## Rv2949c Chorismate pyruvate-lyase, Mycobacterium tuberculosis

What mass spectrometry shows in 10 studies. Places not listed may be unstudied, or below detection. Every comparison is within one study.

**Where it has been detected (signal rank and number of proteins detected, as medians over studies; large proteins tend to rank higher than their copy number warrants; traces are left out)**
  cultured cells: #1300 of 2100 (9 studies, middle half 930 to 1500)

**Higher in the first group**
  Mycobacterium tuberculosis H37Rv cultures in Sauton's medium; zinc-limited vs zinc-replete medium: 11-fold (n=3)
  Mycobacterium tuberculosis H37Ra cells grown in 7H9 medium with OADC; corramycin (0.125x MIC, 5 d) vs DMSO: 1.8-fold (n=4)

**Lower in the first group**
  Mycobacterium tuberculosis H37Rv cultured in Middlebrook 7H9 broth; DETA/NO (20 h) vs untreated: 3.7-fold (n=3)